== Myl3 – Myosin light chain 3, Mus musculus ==

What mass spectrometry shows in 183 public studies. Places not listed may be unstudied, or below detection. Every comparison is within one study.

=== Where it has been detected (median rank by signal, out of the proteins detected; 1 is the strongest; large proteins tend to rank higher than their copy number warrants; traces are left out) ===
- right ventricle | #4 of 4800 (4 studies, 1 to 26)
- left ventricle | #6 of 4600 (7 studies, 1 to 140)
- cardiomyocytes | #5 of 1600 (4 studies, 4 to 26)
- cardiac outflow tract | #10 of 6200 (1 study)
- heart | #8 of 3300 (40 studies, middle half 6 to 16)
- heart left ventricle | #9 of 2500 (8 studies, middle half 6 to 44)
- soleus muscle | #11 of 2700 (9 studies, middle half 6 to 16)
- muscle-tendon junction | #13 of 3400 (1 study)
- heart infarct border zone | #14 of 2900 (1 study)
- skeletal muscle fibers | #10 of 1500 (3 studies, 4 to 22)
- embryonic heart ventricle | #21 of 500 (1 study)
- skeletal muscle | #60 of 3200 (14 studies, middle half 18 to 130)
- left atrium | #120 of 5300 (2 studies, 26 to 200)
- tibialis anterior muscle | #74 of 1900 (4 studies, 67 to 180)
- gastrocnemius muscle | #86 of 2300 (8 studies, middle half 67 to 120)
- muscle | #120 of 3500 (1 study)
- quadriceps muscle | #120 of 3100 (3 studies, 110 to 220)
- right atrium | #170 of 5500 (2 studies, 34 to 300)
- aortic root | #110 of 2400 (1 study)
- diaphragm | #200 of 6100 (1 study)
- glomeruli | #290 of 9700 (1 study)
- triceps brachii muscle | #200 of 2000 (1 study)
- full-grown oocytes | #400 of 4200 (1 study)
- pelvis | #520 of 6100 (1 study)
- thoracic aorta | #460 of 4400 (2 studies, 100 to 810)
- colon | #460 of 3900 (5 studies, 47 to 5300)
- forearm bone | #600 of 6400 (1 study)
- prostate | #450 of 3100 (2 studies, 160 to 730)
- liver-recruited macrophages | #550 of 4600 (1 study)
- mini-oocytes | #730 of 6000 (1 study)
- lung adenocarcinoma cells | #730 of 5500 (1 study)
- tendon | #570 of 3000 (2 studies, 33 to 1100)
- sciatic nerve | #890 of 6800 (4 studies, 670 to 3500)
- head | #890 of 5800 (1 study)
- small intestine | #1000 of 6900 (1 study)
- back skin | #820 of 3600 (1 study)
- subcutaneous white adipose tissue | #1300 of 6900 (2 studies, 980 to 1600)
- lung | #1100 of 4500 (16 studies, middle half 450 to 2000)
- spleen | #1300 of 6000 (4 studies, 560 to 6200)
- brown adipose tissue | #980 of 3300 (7 studies, 140 to 1800)
- ovary | #1500 of 7900 (1 study)
- bone marrow | #1400 of 5800 (2 studies, 1000 to 1700)
- thymus | #1700 of 7800 (3 studies, 1300 to 2400)
- forepaw | #1300 of 3500 (1 study)
- femur | #1300 of 3700 (2 studies, 570 to 2100)
- brain endothelial cells | #2100 of 7200 (1 study)
- glomerulus | #2300 of 7400 (2 studies, 320 to 4400)
- lung neutrophils | #1700 of 3800 (1 study)
- embryo | #2100 of 5700 (1 study)
- stomach | #2800 of 7700 (1 study)
- epididymal white adipose tissue | #2300 of 4800 (1 study)
- neuroblastoma tumor | #3200 of 8200 (2 studies, 2000 to 4300)
- somites | #3200 of 7800 (1 study)
- anterior presomitic mesoderm | #3300 of 7800 (1 study)
- dorsal root ganglion | #3200 of 7500 (2 studies, 770 to 5700)
- posterior presomitic mesoderm | #3300 of 7800 (1 study)
- peritoneal exudate cells | #2700 of 4700 (1 study)
- lung tumor | #2800 of 4400 (1 study)
- adipose tissue | #3400 of 6500 (1 study)
- colon (Mus musculus with Citrobacter rodentium) | #3000 of 4700 (1 study)
- AML cells | #3500 of 5600 (1 study)
- kidney glomerulus | #4500 of 8800 (1 study)

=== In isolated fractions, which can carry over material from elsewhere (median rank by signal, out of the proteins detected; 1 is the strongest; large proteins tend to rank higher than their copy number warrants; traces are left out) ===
- lung, nuclear extract | #37 of 7400 (1 study)
- heart, membranes | #64 of 3800 (2 studies, 24 to 100)
- skeletal muscle, insoluble fraction | #65 of 1800 (1 study)
- skeletal muscle, myofibrillar fraction | #59 of 1100 (1 study)
- skeletal muscle, cytosol | #100 of 1500 (1 study)
- triceps brachii muscle, myofibrillar fraction | #72 of 460 (1 study)
- heart, mitochondria | #150 of 1300 (11 studies, middle half 94 to 200)
- heart, decellularized extracellular matrix | #220 of 2600 (1 study)
- triceps brachii muscle, soluble fraction | #160 of 720 (1 study)
- tail tendon, soluble fraction | #340 of 2600 (1 study)
- skeletal muscle, soluble fraction | #420 of 3100 (1 study)
- brown adipose tissue, mitochondria | #530 of 2900 (2 studies, 380 to 670)
- heart left ventricle, soluble fraction | #670 of 3800 (1 study)

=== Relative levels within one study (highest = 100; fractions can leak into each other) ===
- left ventricle 100, right ventricle 85, left atrium 9, right atrium 5
- heart 100, skeletal muscle 16, lung 8, kidney 7, down to liver 7
- lung 100, spleen 22, thymus 16, kidney 5
- muscle-tendon junction 100, skeletal muscle 99, tendon 33
- heart 100, skeletal muscle 3, lung 1, bone marrow 1

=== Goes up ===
- kidney of mice with hepatocyte-specific Uox deletion and control mice; liver-specific Uox knockout vs control: 1.7-fold (n=6)
- spleen of C57BL/6J mice; 4 weeks vs 1 week of age: 2.1-fold (n=10)

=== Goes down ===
- ultrapure mitochondria isolated from hearts of 17-week-old mice; Ssbp1 knockout vs control: 3.2-fold (n=5)
- heart tissue of mice; heterozygous Chchd10 mutant knock-in vs wild type: 1.3-fold (n=4)
- heart of young mice; cardiac-specific Cox10 knockout vs wild type: 1.6-fold (n=5)
- Percoll-purified mitochondria from hearts of mice; Polrmt knockout vs control: 1.8-fold (n=9)
- Percoll-purified mitochondria from hearts of mice; Tfam knockout vs control: 2.2-fold (n=2)
- Percoll-purified mitochondria from hearts of mice; Lrpprc knockout vs control: 1.9-fold (n=3)
- hearts of mice; AAV wild-type Rbm20 vs PBS, in wild-type mice: 1.3-fold (n=4)
- liver of male C57BL/6 mice; CCl4 vs olive oil control: 1.3-fold (n=3)
- mouse embryonic fibroblast (MEF) cells; osmotic stress (sucrose 450 mosm/L, 24 h) vs control medium, both Bpgm knockdown: 3.1-fold (n=5)
- oocyte-like cells (mini-oocytes) induced in culture from mouse embryonic stem cells vs fully grown oocytes collected from ovaries of mice; 4F mini-oocytes (day 21) vs in vivo fully grown oocytes: 2.2-fold (n=3)

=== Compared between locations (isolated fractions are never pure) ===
- Mus musculus; heart vs skeletal muscle: 6.4-fold higher (n=4)
- heart tissue of mice; left atrium vs left ventricle: 10-fold lower (n=3)
- Mus musculus; lung vs kidney: 18-fold higher (n=3)
- Mus musculus nuclear extract; lung vs liver, ZT10: 4.1-fold higher (n=3)
- heart tissue of mice; right atrium vs right ventricle: 15-fold lower (n=3)
- myosin-heavy-chain-immunolabeled, laser-microdissected skeletal muscle fibers from soleus and tibialis anterior of wild-type mice; type IIa vs type I fibers: 1.6-fold lower (n=13)
- myosin-heavy-chain-immunolabeled, laser-microdissected skeletal muscle fibers from soleus and tibialis anterior of wild-type mice; type IIb vs type I fibers: 81-fold lower (n=15)
- myosin-heavy-chain-immunolabeled, laser-microdissected skeletal muscle fibers from soleus and tibialis anterior of wild-type mice; type IIx vs type I fibers: 52-fold lower (n=13)
- soleus muscle of mice, dissected into parts; tendon vs central muscle: 3-fold lower (n=4)
- soleus muscle of mice, dissected into parts; tendon vs muscle-tendon junction: 3.1-fold lower (n=4)
- Mus musculus; thymus vs spleen: 1.6-fold lower (n=3)